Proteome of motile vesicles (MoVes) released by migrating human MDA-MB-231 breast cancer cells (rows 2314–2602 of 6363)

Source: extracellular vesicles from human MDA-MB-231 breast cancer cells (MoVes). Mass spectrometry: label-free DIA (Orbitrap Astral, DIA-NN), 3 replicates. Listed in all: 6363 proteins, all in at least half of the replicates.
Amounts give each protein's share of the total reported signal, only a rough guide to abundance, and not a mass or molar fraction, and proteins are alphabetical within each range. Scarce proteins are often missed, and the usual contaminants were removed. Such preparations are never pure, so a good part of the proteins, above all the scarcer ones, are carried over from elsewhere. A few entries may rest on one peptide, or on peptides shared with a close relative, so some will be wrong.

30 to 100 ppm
L-aminoadipate-semialdehyde dehydrogenase-phosphopantetheinyl transferase (AASDHPPT): known location: cytoplasm and cytosol; ATP-binding cassette sub-family B member 6 (ABCB6): known location: cell membrane and mitochondrion; (Lyso)-N-acylphosphatidylethanolamine lipase (ABHD4); Abl interactor 1 (ABI1): known location: cytoplasm and nucleus; Long-chain specific acyl-CoA dehydrogenase, mitochondrial (ACADL): known location: mitochondrion; Short-chain specific acyl-CoA dehydrogenase, mitochondrial (ACADS): known location: mitochondrion; Acetyl-CoA acetyltransferase, cytosolic (ACAT2): known location: cytoplasm and cytosol; Cytoplasmic aconitate hydratase (ACO1): known location: cytoplasm and cytosol; Malonate--CoA ligase ACSF3, mitochondrial (ACSF3): known location: mitochondrion; Activin receptor type-1 (ACVR1): known location: membrane; Adipose-secreted signaling protein (ADISSP): known location: secreted; AH receptor-interacting protein (AIP): known location: cytoplasm; Aldo-keto reductase family 1 member C3 (AKR1C3): known location: cytoplasm; GDP-Man:Man(3)GlcNAc(2)-PP-Dol alpha-1,2-mannosyltransferase (ALG11): known location: endoplasmic reticulum; Dol-P-Man:Man(7)GlcNAc(2)-PP-Dol alpha-1,6-mannosyltransferase (ALG12): known location: endoplasmic reticulum; Rabankyrin-5 (ANKFY1): known location: cytoplasm and endosome membrane; Anthrax toxin receptor 1 (ANTXR1): known location: cell membrane and cell projection; ADP-ribosylation factor 5 (ARF5): known location: Golgi and cytoplasm; Rho GTPase-activating protein 29 (ARHGAP29); Actin-related protein 2/3 complex subunit 1A (ARPC1A): known location: cytoplasm and cytoskeleton; Autophagy-related protein 9A (ATG9A): known location: preautophagosomal structure membrane and cytoplasmic vesicle; Calcium-transporting ATPase type 2C member 1 (ATP2C1): known location: Golgi; Phospholipid-transporting ATPase IA (ATP8A1): known location: cytoplasmic vesicle and secretory vesicle; Phospholipid-transporting ATPase IC (ATP8B1): known location: cell membrane and apical cell membrane; Methylglutaconyl-CoA hydratase, mitochondrial (AUH): known location: mitochondrion; UPF0696 protein C11orf68 (C11orf68); Uncharacterized protein C6orf136 (C6orf136); Voltage-dependent calcium channel subunit alpha-2/delta-1 (CACNA2D1): known location: membrane and cell membrane; Calcium/calmodulin-dependent protein kinase type 1 (CAMK1): known location: cytoplasm and nucleus; Calcium/calmodulin-dependent protein kinase type II subunit delta (CAMK2D): known location: cell membrane and sarcolemma.
Calpain-5 (CAPN5); Coiled-coil domain-containing protein 134 (CCDC134): known location: endoplasmic reticulum and secreted; Coiled-coil domain-containing protein 170 (CCDC170): known location: Golgi; CCN family member 2 (CCN2): known location: secreted and extracellular space; HLA class II histocompatibility antigen gamma chain (CD74): known location: cell membrane and endoplasmic reticulum; CD9 antigen (CD9): known location: cell membrane and membrane; Borealin (CDCA8): known location: nucleus and nucleolus; Homeobox protein CDX-1 (CDX1): known location: nucleus; Centrosomal protein of 290 kDa (CEP290): known location: cytoplasm and cytoskeleton; Ceramide kinase (CERK): known location: cytoplasm and cell membrane; Small ribosomal subunit protein mS37 (CHCHD1): known location: mitochondrion and nucleus; Mitochondrial intermembrane space import and assembly protein 40 (CHCHD4): known location: mitochondrion; Creatine kinase B-type (CKB): known location: cytoplasm and cytosol; H(+)/Cl(-) exchange transporter 3 (CLCN3): known location: early endosome membrane and late endosome membrane; Clathrin light chain A (CLTA): known location: cytoplasmic vesicle membrane and membrane; Clustered mitochondria protein homolog (CLUH): known location: cytoplasm and cytoplasmic granule; Metal transporter CNNM4 (CNNM4): known location: cell membrane; Collagen alpha-2(IV) chain (COL4A2): known location: secreted and extracellular space; Collagen alpha-1(VIII) chain (COL8A1): known location: secreted and extracellular space; Coatomer subunit epsilon (COPE): known location: cytoplasm and Golgi; Coatomer subunit gamma-2 (COPG2): known location: cytoplasm and cytosol; 4-hydroxybenzoate polyprenyltransferase, mitochondrial (COQ2): known location: mitochondrion; NADPH-dependent 3-demethoxyubiquinone 3-hydroxylase, mitochondrial (COQ7): known location: mitochondrion and nucleus; Protoheme IX farnesyltransferase, mitochondrial (COX10): known location: mitochondrion; Cytochrome c oxidase assembly protein COX16 homolog, mitochondrial (COX16): known location: mitochondrion; Cytochrome c oxidase assembly protein COX18, mitochondrial (COX18): known location: mitochondrion; Cytochrome c oxidase assembly protein COX19 (COX19): known location: cytoplasm and cytosol; Casein kinase I isoform gamma-2 (CSNK1G2): known location: cytoplasm and cell cortex; Lysosomal protective protein (CTSA): known location: lysosome; Cullin-3 (CUL3): known location: nucleus and Golgi.
Cullin-9 (CUL9): known location: cytoplasm; Drebrin (DBN1): known location: cytoplasm and cell projection; Lariat debranching enzyme (DBR1): known location: nucleus; Deoxycytidylate deaminase (DCTD); Probable ATP-dependent RNA helicase DDX28 (DDX28): known location: nucleus and mitochondrion; Probable ATP-dependent RNA helicase DDX5 (DDX5): known location: nucleus and nucleolus; Dehydrogenase/reductase SDR family member 7B (DHRS7B): known location: endoplasmic reticulum; ATP-dependent RNA helicase DHX15 (DHX15): known location: nucleus and nucleolus; ATP-dependent RNA helicase DHX29 (DHX29): known location: cytoplasm; DnaJ homolog subfamily C member 1 (DNAJC1): known location: endoplasmic reticulum and nucleus; DnaJ homolog subfamily C member 16 (DNAJC16): known location: endoplasmic reticulum; Dipeptidyl peptidase 2 (DPP7): known location: lysosome and cytoplasmic vesicle; Cytoplasmic dynein 1 intermediate chain 2 (DYNC1I2): known location: cytoplasm and cytoskeleton; ER degradation-enhancing alpha-mannosidase-like protein 1 (EDEM1): known location: endoplasmic reticulum; Eukaryotic translation initiation factor 2A (EIF2A); Eukaryotic translation initiation factor 3 subunit I (EIF3I): known location: cytoplasm; Eukaryotic initiation factor 4A-II (EIF4A2); Eukaryotic translation initiation factor 4E (EIF4E): known location: cytoplasm and p-body; Engulfment and cell motility protein 2 (ELMO2): known location: cytoplasm and cytosol; Elongator complex protein 1 (ELP1): known location: cytoplasm and nucleus; ER membrane protein complex subunit 10 (EMC10): known location: endoplasmic reticulum and secreted; ER membrane protein complex subunit 9 (EMC9): known location: endoplasmic reticulum; Exocyst complex component 1 (EXOC1): known location: midbody and midbody ring; Exocyst complex component 3 (EXOC3): known location: cytoplasm and perinuclear region; Exocyst complex component 7 (EXOC7): known location: cytoplasm and cytosol; Exostosin-1 (EXT1): known location: Golgi and endoplasmic reticulum; Exostosin-like 3 (EXTL3): known location: endoplasmic reticulum and Golgi; FAS-associated factor 2 (FAF2): known location: cytoplasm and lipid droplet; Constitutive coactivator of PPAR-gamma-like protein 1 (FAM120A): known location: cytoplasm and cell membrane; Protein FAM177A1 (FAM177A1).
Phenylalanine--tRNA ligase, mitochondrial (FARS2): known location: mitochondrion; Protocadherin Fat 1 (FAT1): known location: cell membrane and nucleus; Protein flightless-1 homolog (FLII): known location: nucleus and cytoplasm; Folylpolyglutamate synthase, mitochondrial (FPGS): known location: mitochondrion and cytoplasm; Tissue alpha-L-fucosidase (FUCA1): known location: lysosome; Plasma alpha-L-fucosidase (FUCA2): known location: secreted; Glucose-6-phosphatase 3 (G6PC3): known location: endoplasmic reticulum; Galactocerebrosidase (GALC): known location: lysosome; Polypeptide N-acetylgalactosaminyltransferase 4 (GALNT4): known location: Golgi; Growth arrest-specific protein 6 (GAS6): known location: secreted; Glutamyl-tRNA(Gln) amidotransferase subunit C, mitochondrial (GATC): known location: mitochondrion; Glutamine amidotransferase-like class 1 domain-containing protein 3, mitochondrial (GATD3): known location: mitochondrion; Glycerophosphodiester phosphodiesterase 1 (GDE1): known location: cell membrane and cytoplasmic vesicle membrane; Gem-associated protein 5 (GEMIN5): known location: nucleus and nucleoplasm; GDP-L-fucose synthase (GFUS); Glutathione hydrolase 1 proenzyme (GGT1): known location: cell membrane; Glycoprotein integral membrane protein 1 (GINM1): known location: membrane; Gap junction alpha-1 protein (GJA1): known location: cell membrane and cell junction; D-glucuronyl C5-epimerase (GLCE): known location: Golgi; Mannose-1-phosphate guanylyltransferase catalytic subunit beta (GMPPB): known location: cytoplasm; Guanine nucleotide-binding protein subunit beta-4 (GNB4); Bifunctional UDP-N-acetylglucosamine 2-epimerase/N-acetylmannosamine kinase (GNE): known location: cytoplasm and cytosol; Vesicle transport protein GOT1B (GOLT1B): known location: Golgi; Golgi reassembly-stacking protein 2 (GORASP2): known location: Golgi and endoplasmic reticulum; Golgi SNAP receptor complex member 1 (GOSR1): known location: Golgi; Growth factor receptor-bound protein 2 (GRB2): known location: nucleus and cytoplasm; GrpE protein homolog 2, mitochondrial (GRPEL2): known location: mitochondrion; Gelsolin (GSN): known location: cytoplasm and cytoskeleton; Beta-glucuronidase (GUSB): known location: lysosome; Histone H2A type 1 (H2AC11): known location: nucleus and chromosome.
HCLS1-associated protein X-1 (HAX1): known location: mitochondrion and endoplasmic reticulum; Hepatoma-derived growth factor (HDGF): known location: nucleus and cytoplasm; Probable E3 ubiquitin-protein ligase HERC4 (HERC4): known location: cytoplasm and cytosol; HLA class II histocompatibility antigen, DP alpha 1 chain (HLA-DPA1): known location: cell membrane and endoplasmic reticulum; Heme oxygenase 2 (HMOX2): known location: microsome membrane and endoplasmic reticulum; Heterogeneous nuclear ribonucleoprotein H (HNRNPH1): known location: nucleus and nucleoplasm; Heat shock 70 kDa protein 4L (HSPA4L): known location: cytoplasm and nucleus; Isocitrate dehydrogenase [NADP] cytoplasmic (IDH1): known location: cytoplasm and cytosol; Antiviral innate immune response effector IFIT1 (IFIT1): known location: cytoplasm; Interleukin-1 receptor accessory protein (IL1RAP): known location: cell membrane and secreted; Inositol monophosphatase 1 (IMPA1): known location: cytoplasm; Ubiquitin-like protein ISG15 (ISG15): known location: cytoplasm and secreted; Isochorismatase domain-containing protein 1 (ISOC1); Kinesin-like protein KIF2A (KIF2A): known location: cytoplasm and cytoskeleton; Laminin subunit beta-2 (LAMB2): known location: secreted and extracellular space; Ragulator complex protein LAMTOR3 (LAMTOR3): known location: late endosome membrane; Lysosomal-associated transmembrane protein 4A (LAPTM4A): known location: endomembrane system; Endoplasmic reticulum junction formation protein lunapark (LNPK): known location: endoplasmic reticulum; Lysyl oxidase homolog 2 (LOXL2): known location: secreted and extracellular space; Lipopolysaccharide-responsive and beige-like anchor protein (LRBA): known location: cell membrane and endoplasmic reticulum; Lysophospholipase-like protein 1 (LYPLAL1): known location: cytoplasm and cytosol; Serine/threonine-protein kinase MARK2 (MARK2): known location: cell membrane and cytoplasm; Ribosome assembly protein METTL17, mitochondrial (METTL17): known location: mitochondrion; Protein-L-histidine N-pros-methyltransferase (METTL9): known location: endoplasmic reticulum and mitochondrion; Alpha-1,3-mannosyl-glycoprotein 4-beta-N-acetylglucosaminyltransferase B (MGAT4B): known location: Golgi; Transport and Golgi organization protein 1 homolog (MIA3): known location: endoplasmic reticulum; MHC class I polypeptide-related sequence B (MICB): known location: cell membrane; Calcium uptake protein 2, mitochondrial (MICU2): known location: mitochondrion; Interstitial collagenase (MMP1): known location: secreted and extracellular space; MMS19 nucleotide excision repair protein homolog (MMS19): known location: nucleus and cytoplasm.
MOB-like protein phocein (MOB4): known location: cytoplasm and perinuclear region; Protein MON2 homolog (MON2): known location: early endosome membrane; Large ribosomal subunit protein mL63 (MRPL57): known location: mitochondrion; Cytochrome c oxidase subunit 3 (MT-CO3): known location: mitochondrion; 5-taurinomethyluridine-[tRNA] synthase subunit MTO1, mitochondrial (MTO1): known location: mitochondrion; Serine/threonine-protein kinase mTOR (MTOR): known location: lysosome and endoplasmic reticulum; Multivesicular body subunit 12A (MVB12A): known location: cytoplasm and nucleus; Myosin-4 (MYH4): known location: cytoplasm and myofibril; Myosin regulatory light polypeptide 9 (MYL9): known location: cytoplasm and cytoskeleton; Nucleoporin NDC1 (NDC1): known location: nucleus and nuclear pore complex; Arginine-hydroxylase NDUFAF5, mitochondrial (NDUFAF5): known location: mitochondrion; Protein arginine methyltransferase NDUFAF7, mitochondrial (NDUFAF7): known location: mitochondrion; Nuclear factor NF-kappa-B p100 subunit (NFKB2): known location: nucleus and cytoplasm; NHL repeat-containing protein 2 (NHLRC2): known location: cytoplasm and cytosol; NIF3-like protein 1 (NIF3L1): known location: cytoplasm and nucleus; Neurogenic locus notch homolog protein 2 (NOTCH2): known location: cell membrane and nucleus; NSFL1 cofactor p47 (NSFL1C): known location: nucleus and Golgi; 5-cytosine rRNA methyltransferase NSUN4 (NSUN4): known location: mitochondrion; ADP-ribose pyrophosphatase, mitochondrial (NUDT9): known location: mitochondrion; Nuclear pore complex protein Nup205 (NUP205): known location: nucleus and nuclear pore complex; Occludin (OCLN): known location: cell membrane and cell junction; Protein O-GlcNAcase (OGA): known location: nucleus and cytoplasm; Oncostatin-M-specific receptor subunit beta (OSMR): known location: membrane; Protein mono-ADP-ribosyltransferase PARP4 (PARP4): known location: cytoplasm and nucleus; Pre-B-cell leukemia transcription factor-interacting protein 1 (PBXIP1): known location: cytoplasm and cytoskeleton; Pterin-4-alpha-carbinolamine dehydratase 2 (PCBD2); Programmed cell death protein 5 (PDCD5); Peroxisomal membrane protein 11B (PEX11B): known location: peroxisome; Peroxisomal membrane protein PEX14 (PEX14): known location: peroxisome; Prefoldin subunit 6 (PFDN6).
ATP-dependent 6-phosphofructokinase, muscle type (PFKM): known location: cytoplasm; Glycerol-3-phosphate phosphatase (PGP); Phosphatidylinositol 5-phosphate 4-kinase type-2 beta (PIP4K2B): known location: endoplasmic reticulum and cell membrane; Phosphatidylserine decarboxylase proenzyme, mitochondrial (PISD): known location: mitochondrion and cytoplasm; Serine/threonine-protein kinase N1 (PKN1): known location: cytoplasm and nucleus; Serine/threonine-protein kinase PLK1 (PLK1): known location: nucleus and chromosome; Protein O-linked-mannose beta-1,2-N-acetylglucosaminyltransferase 1 (POMGNT1): known location: Golgi; Serine/threonine-protein phosphatase PP1-beta catalytic subunit (PPP1CB): known location: cytoplasm and nucleus; Serine/threonine-protein phosphatase 4 regulatory subunit 1 (PPP4R1); Protein phosphatase PTC7 homolog (PPTC7): known location: mitochondrion; Prolyl endopeptidase (PREP): known location: cytoplasm; Pre-mRNA-processing-splicing factor 8 (PRPF8): known location: nucleus; Protein tyrosine phosphatase type IVA 1 (PTP4A1): known location: cell membrane and early endosome; Tyrosine-protein phosphatase non-receptor type 1 (PTPN1): known location: endoplasmic reticulum; Tyrosine-protein phosphatase non-receptor type 11 (PTPN11): known location: cytoplasm and nucleus; Tyrosine-protein phosphatase non-receptor type 23 (PTPN23): known location: nucleus and cytoplasm; Peptidyl-tRNA hydrolase 2, mitochondrial (PTRH2): known location: mitochondrion; tRNA pseudouridine synthase-like 1 (PUSL1); Peroxidasin homolog (PXDN): known location: secreted and extracellular space; Ras-related protein Rab-7L1 (RAB29): known location: cell membrane and cytoplasm; Ras-related protein Rab-5B (RAB5B): known location: cell membrane and early endosome membrane; Ras-related protein Ral-B (RALB): known location: cell membrane and midbody; Ras-associated and pleckstrin homology domains-containing protein 1 (RAPH1): known location: cell membrane and cell projection; Ras GTPase-activating protein 3 (RASA3): known location: cell membrane; Histone-binding protein RBBP7 (RBBP7): known location: nucleus; Retinol dehydrogenase 14 (RDH14); Reticulophagy regulator 2 (RETREG2): known location: endoplasmic reticulum; Replication factor C subunit 5 (RFC5): known location: nucleus; RNA-binding protein RO60 (RO60): known location: cytoplasm; Ribose-5-phosphate isomerase (RPIA).
Large ribosomal subunit protein eL24 (RPL24): known location: cytoplasm; Large ribosomal subunit protein eL31 (RPL31): known location: cytoplasm; Large ribosomal subunit protein uL2 (RPL8): known location: cytoplasm; Ribosomal protein S6 kinase alpha-3 (RPS6KA3): known location: nucleus and cytoplasm; Ras-related GTP-binding protein C (RRAGC): known location: cytoplasm and nucleus; Ribosome-binding protein 1 (RRBP1): known location: endoplasmic reticulum; Ribonucleoside-diphosphate reductase large subunit (RRM1): known location: cytoplasm; Ras suppressor protein 1 (RSU1); Reticulon-2 (RTN2): known location: endoplasmic reticulum and sarcoplasmic reticulum membrane; Secretory carrier-associated membrane protein 3 (SCAMP3): known location: membrane; Stromal cell-derived factor 2 (SDF2): known location: secreted; 45 kDa calcium-binding protein (SDF4): known location: Golgi and cytoplasm; Succinate dehydrogenase assembly factor 2, mitochondrial (SDHAF2): known location: mitochondrion; Selenoprotein F (SELENOF): known location: endoplasmic reticulum; Serine incorporator 3 (SERINC3): known location: cell membrane and Golgi; Serpin B6 (SERPINB6): known location: cytoplasm; N-sulphoglucosamine sulphohydrolase (SGSH): known location: lysosome; SH3 domain-binding protein 4 (SH3BP4): known location: membrane and clathrin-coated pit; SH3 domain-containing kinase-binding protein 1 (SH3KBP1): known location: cytoplasm and cytoskeleton; Leucine-rich repeat protein SHOC-2 (SHOC2): known location: cytoplasm and nucleus; NAD-dependent protein deacetylase sirtuin-3, mitochondrial (SIRT3): known location: mitochondrion; Solute carrier family 12 member 9 (SLC12A9): known location: cell membrane and lysosome; Solute carrier family 22 member 3 (SLC22A3): known location: cell membrane and apical cell membrane; Solute carrier family 23 member 2 (SLC23A2): known location: cell membrane; Kidney mitochondrial carrier protein 1 (SLC25A30): known location: mitochondrion; Mitoferrin-1 (SLC25A37): known location: mitochondrion; Mitochondrial outer membrane protein SLC25A46 (SLC25A46): known location: mitochondrion; Mitochondrial nicotinamide adenine dinucleotide transporter SLC25A51 (SLC25A51): known location: mitochondrion; Solute carrier family 2, facilitated glucose transporter member 6 (SLC2A6): known location: lysosome; High affinity copper uptake protein 1 (SLC31A1): known location: cell membrane and early endosome membrane.
UDP-N-acetylglucosamine transporter (SLC35A3): known location: Golgi; GDP-fucose transporter 1 (SLC35C1): known location: Golgi; Sodium-coupled neutral amino acid transporter 7 (SLC38A7): known location: lysosome and cell projection; Metal cation symporter ZIP8 (SLC39A8): known location: cell membrane and lysosome; Solute carrier family 41 member 1 (SLC41A1): known location: cell membrane and basolateral cell membrane; Cystine/glutamate transporter (SLC7A11): known location: cell membrane and cell projection; Structural maintenance of chromosomes protein 1A (SMC1A): known location: nucleus and chromosome; Structural maintenance of chromosomes protein 2 (SMC2): known location: nucleus and cytoplasm; E3 ubiquitin-protein ligase SMURF2 (SMURF2): known location: nucleus and cytoplasm; U5 small nuclear ribonucleoprotein 200 kDa helicase (SNRNP200): known location: nucleus; Small nuclear ribonucleoprotein Sm D2 (SNRPD2): known location: cytoplasm and cytosol; Protein spinster homolog 1 (SPNS1): known location: lysosome and mitochondrion; Serine palmitoyltransferase 3 (SPTLC3): known location: endoplasmic reticulum; Serine/arginine-rich splicing factor 3 (SRSF3): known location: nucleus and cytoplasm; Steryl-sulfatase (STS): known location: cytoplasmic vesicle and secretory vesicle; Syntaxin-18 (STX18): known location: endoplasmic reticulum and Golgi; Serine/threonine-protein kinase TAO3 (TAOK3): known location: cytoplasm and cell membrane; Transmembrane anterior posterior transformation protein 1 homolog (TAPT1): known location: cytoplasm and cytoskeleton; TBC1 domain family member 2A (TBC1D2): known location: cytoplasm and cytoplasmic vesicle; Tectonic-2 (TCTN2): known location: membrane and cytoplasm; Transcription elongation factor, mitochondrial (TEFM): known location: mitochondrion; Probable tRNA(His) guanylyltransferase (THG1L): known location: cytoplasm and mitochondrion; Tight junction protein 1 (TJP1): known location: cell membrane and cell junction; Thymidine kinase, cytosolic (TK1): known location: cytoplasm; Translation machinery-associated protein 7B (TMA7B); Transmembrane protein 164 (TMEM164): known location: membrane; Transmembrane protein 181 (TMEM181): known location: membrane; Transmembrane protein 218 (TMEM218): known location: membrane and cell projection; Membralin (TMEM259): known location: endoplasmic reticulum; Transmembrane protein 50B (TMEM50B): known location: endoplasmic reticulum and Golgi.
TOM1-like protein 1 (TOM1L1): known location: Golgi and endosome membrane; Tropomyosin alpha-1 chain (TPM1): known location: cytoplasm and cytoskeleton; Pseudouridylate synthase TRUB2, mitochondrial (TRUB2): known location: mitochondrion; Tetratricopeptide repeat protein 17 (TTC17): known location: cytoplasm and cell membrane; Protein tweety homolog 3 (TTYH3): known location: cell membrane; Tubulin alpha chain-like 3 (TUBAL3): known location: cytoplasm and cytoskeleton; Thioredoxin domain-containing protein 9 (TXNDC9): known location: cytoplasm and nucleus; Non-receptor tyrosine-protein kinase TYK2 (TYK2); Ufm1-specific protease 2 (UFSP2): known location: endoplasmic reticulum and cytoplasm; Ubiquinol-cytochrome c reductase complex assembly factor 5 (UQCC5): known location: mitochondrion; Ubiquitin-related modifier 1 (URM1): known location: cytoplasm; Ubiquitin carboxyl-terminal hydrolase 24 (USP24); Vesicle-associated membrane protein-associated protein B/C (VAPB): known location: endoplasmic reticulum; Xaa-Pro aminopeptidase 1 (XPNPEP1): known location: cytoplasm and cytosol; Xaa-Pro aminopeptidase 3 (XPNPEP3): known location: mitochondrion and cytoplasm; Exportin-7 (XPO7): known location: cytoplasm and nucleus; Y-box-binding protein 1 (YBX1): known location: cytoplasm and nucleus; Protein YIPF1 (YIPF1): known location: Golgi and late endosome membrane; Zinc finger CCCH-type antiviral protein 1 (ZC3HAV1): known location: cytoplasm and nucleus.